**IPP2, Isopentenyl-diphosphate Delta-isomerase II, chloroplastic in Arabidopsis thaliana**

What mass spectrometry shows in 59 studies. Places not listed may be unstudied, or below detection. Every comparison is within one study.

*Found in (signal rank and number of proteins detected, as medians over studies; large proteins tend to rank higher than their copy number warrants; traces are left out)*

root; rank 560 of 5700 (6 studies, 320 to 4100)
leaf epidermis; rank 600 of 3700 (1 study)
embryo; rank 500 of 1900 (1 study)
seedling; rank 860 of 3800 (20 studies, middle half 620 to 1200)
leaf epidermis (Arabidopsis thaliana with Fusarium graminearum); rank 870 of 3600 (1 study)
seed; rank 570 of 1400 (3 studies, 550 to 780)
cultured cells; rank 940 of 3500 (3 studies, 730 to 1400)
dry seed; rank 850 of 2800 (1 study)
leaf trichomes; rank 500 of 940 (1 study)
seedling (Arabidopsis thaliana with Actinacidiphila bryophytorum); rank 910 of 2400 (1 study)
leaf; rank 1000 of 2700 (10 studies, middle half 970 to 1600)
whole plant; rank 1300 of 4600 (5 studies, 330 to 2200)
rosette; rank 1200 of 3800 (3 studies, 990 to 1400)
seedling (Arabidopsis thaliana with Actinacidiphila cocklensis); rank 1000 of 2400 (1 study)
cell suspension culture; rank 1800 of 4800 (1 study)
shoot; rank 1800 of 4400 (5 studies, 850 to 3100)

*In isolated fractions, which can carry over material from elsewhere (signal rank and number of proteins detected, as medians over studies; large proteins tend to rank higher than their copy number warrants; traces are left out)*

hypocotyl, cytosol; rank 240 of 2900 (1 study)
cotyledon, soluble fraction; rank 470 of 1800 (1 study)
seed, monosomes; rank 910 of 6300 (1 study)
seed, polysomes; rank 920 of 5300 (1 study)
cell suspension culture, soluble fraction; rank 1300 of 6000 (1 study)

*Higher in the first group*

imbibed (48 h) vs freshly harvested seeds, polysomal fraction, in seeds of Arabidopsis thaliana accession Col-0: 6.4× (n=3)
imbibed (48 h) vs after-ripened seeds, monosomal fraction, in seeds of Arabidopsis thaliana accession Cvi-0: 1.9× (n=3)

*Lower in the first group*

Cvi-0 vs Col-0, imbibed seeds, polysomal fraction, in seeds of Arabidopsis thaliana accession Cvi-0 vs seeds of Arabidopsis thaliana accession Col-0: 2.2× (n=3)

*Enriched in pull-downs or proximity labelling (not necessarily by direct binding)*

GFP-FREE1 pull-down vs GFP alone, in anti-GFP pull-downs from Arabidopsis thaliana seedlings: quantified only in GFP-FREE1 (n=3)